**Host proteins bound by rabies virus CVS strain P protein: P179S mutant versus wild type in HEK293T cells**

Rabies virus phosphoprotein P interferes with interferon induction, in part by binding the kinase TBK1. The CVS laboratory strain has proline at position 179 of P, whereas the SAD strain has serine. Pull-downs from human HEK293T cells using CVS P with the P179S substitution were compared with pull-downs using wild-type CVS P.

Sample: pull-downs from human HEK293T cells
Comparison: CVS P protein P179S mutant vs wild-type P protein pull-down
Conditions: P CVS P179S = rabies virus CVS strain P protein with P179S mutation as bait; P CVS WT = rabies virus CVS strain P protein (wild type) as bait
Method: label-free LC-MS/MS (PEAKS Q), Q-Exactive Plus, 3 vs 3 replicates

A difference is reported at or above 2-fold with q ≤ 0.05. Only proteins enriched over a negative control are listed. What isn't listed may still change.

Of 2256 proteins tested, 4 were higher and 1 lower in “P CVS P179S” than in “P CVS WT”.

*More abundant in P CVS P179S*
symbol,accession,protein,fold_change,consistent_replicates,q
TNIP2,Q8NFZ5,TNFAIP3-interacting protein 2,73x,3/3,0.01
CEP55,Q53EZ4,Centrosomal protein of 55 kDa,8.3x,3/3,0.009
TBK1,Q9UHD2,Serine/threonine-protein kinase TBK1,5.8x,3/3,0.03
GOPC,Q9HD26,Golgi-associated PDZ and coiled-coil motif-containing protein,5.6x,3/3,0.03

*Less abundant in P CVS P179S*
gene,accession,description,fold_change,consistent_replicates,q
YEATS4,O95619,YEATS domain-containing protein 4,2.3x,3/3,0.03

TBK1 and TNIP2, an adaptor that acts in NF-kappaB and innate immune signalling, are recovered more with the P179S form, pointing to position 179 as a determinant of P binding to this signalling machinery. CEP55 and the Golgi protein GOPC are also increased, while YEATS4 is modestly lower.